## SAR1A, Secretion associated Ras related GTPase 1A, Canis lupus

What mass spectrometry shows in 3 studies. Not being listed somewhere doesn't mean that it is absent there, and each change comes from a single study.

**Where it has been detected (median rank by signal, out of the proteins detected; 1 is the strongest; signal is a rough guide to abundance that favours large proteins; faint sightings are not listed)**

endothelial colony-forming cells [no. 540 of 7200 (1 study)]

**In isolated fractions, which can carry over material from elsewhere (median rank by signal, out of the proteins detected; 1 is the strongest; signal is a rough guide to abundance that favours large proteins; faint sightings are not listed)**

jejunum, mucus [no. 570 of 3500 (1 study)]
duodenum, mucus [no. 570 of 3300 (1 study)]
dog uterine stromal cells, extracellular vesicles [no. 490 of 2200 (1 study)]
ileum, mucus [no. 840 of 3100 (1 study)]
proximal colon, mucus [no. 960 of 3200 (1 study)]